Macaca fascicularis SNU13 (NHP2-like protein 1) [Q4R5C6]

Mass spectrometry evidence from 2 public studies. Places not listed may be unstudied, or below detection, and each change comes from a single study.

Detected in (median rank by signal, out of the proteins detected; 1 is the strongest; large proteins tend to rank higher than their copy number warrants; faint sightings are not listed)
liver; rank 1400 of 4300 (1 study)
spinal cord; rank 2100 of 5200 (1 study)
cerebral cortex; rank 3300 of 5300 (1 study)